# Pyridoxal 5'-phosphate synthase-like subunit PDX1.2 (PDX12) in Arabidopsis thaliana

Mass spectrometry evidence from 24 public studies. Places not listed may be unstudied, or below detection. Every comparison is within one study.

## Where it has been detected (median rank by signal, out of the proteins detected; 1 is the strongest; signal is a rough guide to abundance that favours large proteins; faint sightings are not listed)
* cell suspension culture	#1300 of 4800 (1 study)
* cultured cells	#1600 of 3500 (3 studies, 580 to 2000)
* root	#2500 of 6600 (5 studies, 980 to 4400)
* seed	#3100 of 7800 (1 study)
* whole plant	#2500 of 4900 (3 studies, 2100 to 5500)
* seedling	#2900 of 5200 (10 studies, middle half 2000 to 3100)

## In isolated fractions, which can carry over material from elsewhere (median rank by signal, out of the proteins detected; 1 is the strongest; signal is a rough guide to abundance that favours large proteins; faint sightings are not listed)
* cell suspension culture, soluble fraction	#940 of 6000 (1 study)

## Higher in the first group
* rof1 rof2 double mutant Arabidopsis thaliana seedlings; heat acclimation (37 °C, 4.5 h) vs control 22 °C, rof1 rof2 double mutant: 4× (n=3)

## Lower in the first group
* whole seedlings of Arabidopsis thaliana Col-0 grown 3 days in the dark; 24 h white light vs 0 h (etiolated): 1.5× (n=3)